Putative metalloproteinase inhibitor tag-225 (tag-225) in Caenorhabditis elegans [Q21265]

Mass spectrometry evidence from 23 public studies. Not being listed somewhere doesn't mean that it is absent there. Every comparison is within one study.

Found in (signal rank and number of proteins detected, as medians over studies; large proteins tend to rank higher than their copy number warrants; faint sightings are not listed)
- adult worm [rank 100 of 1900 (1 study)]
- whole body [rank 830 of 5100 (7 studies, 610 to 1700)]
- L4 larva [rank 900 of 6000 (1 study)]
- dauer larva [rank 670 of 3100 (1 study)]
- whole worm [rank 790 of 1400 (1 study)]
- larva [rank 1200 of 3300 (1 study)]
- whole animal [rank 1500 of 4700 (4 studies, 610 to 1500)]
- whole organism [rank 1500 of 4100 (6 studies, 680 to 1900)]
- young adult [rank 2600 of 4900 (1 study)]

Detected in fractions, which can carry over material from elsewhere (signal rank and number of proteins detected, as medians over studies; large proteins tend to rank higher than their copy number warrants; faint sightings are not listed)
- whole-animal lysate, soluble fraction [rank 620 of 4000 (1 study)]

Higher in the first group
- adult day 10 vs adult day 1 — single whole adult Caenorhabditis elegans worms — 12-fold (n=10)
- adult day 5 vs adult day 1 — single whole adult Caenorhabditis elegans worms — 6.7-fold (n=11)
- adult day 10 vs adult day 5 — single whole adult Caenorhabditis elegans worms — 1.7-fold (n=10)
- day 6 vs day 0, wild type — insoluble protein aggregates from Caenorhabditis elegans — 5.9-fold (n=3)
- day 5 vs day 1 of adulthood, wild type — whole adult C. elegans worms — 2.6-fold (n=4)
- day 15 vs day 1 of adulthood, wild type — whole adult C. elegans worms — 2.8-fold (n=4)
- adult day 12 vs adult day 2, both control RNAi — whole adult Caenorhabditis elegans worms fed E. coli HT115 — 2.4-fold (n=5)

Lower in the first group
- mobility class C vs mobility class A — single whole aged Caenorhabditis elegans worms — 3.2-fold (n=10)
- mobility class C vs mobility class B — single whole aged Caenorhabditis elegans worms — 3.2-fold (n=10)
- L3 larvae (exiting dauer) vs dauer larvae — whole daf-2(e1370) mutant Caenorhabditis elegans larvae — 3.6-fold (n=3)
- added Sip1 vs no added chaperone — insoluble fraction of lysate from non-synchronized hsp-17 deletion Caenorhabditis elegans heated at 37 °C — 2.2-fold (n=4)